Title: Epg5 – Ectopic P granules protein 5 homolog, Drosophila melanogaster [Q9VE34]

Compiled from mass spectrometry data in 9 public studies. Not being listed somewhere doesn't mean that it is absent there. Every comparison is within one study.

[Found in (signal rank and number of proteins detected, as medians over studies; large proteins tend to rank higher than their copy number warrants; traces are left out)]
S2R+ cells  #780 of 4200 (1 study)
preblastoderm embryo extract  #960 of 2500 (1 study)
prepupa  #2200 of 6900 (1 study)
larva  #3200 of 5100 (2 studies, 3000 to 3400)
testis  #3700 of 5700 (1 study)

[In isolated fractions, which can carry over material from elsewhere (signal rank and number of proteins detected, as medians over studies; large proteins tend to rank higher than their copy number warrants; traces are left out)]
S2 cells, lipid droplets  #770 of 4100 (1 study)

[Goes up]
salm knockdown vs wild type [indirect flight muscles of adult Drosophila melanogaster]: 2.4-fold (n=2)

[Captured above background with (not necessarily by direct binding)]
Nanos-GFP pull-down vs GFP alone [anti-GFP pull-downs from ovaries of transgenic Drosophila melanogaster flies]: quantified only in Nanos (n=3)
detour:GFP pull-down vs GFP alone [anti-GFP pull-downs from Drosophila S2 cells vs anti-GFP pull-downs from Drosophila S2 cells expressing GFP]: 20-fold (n=3)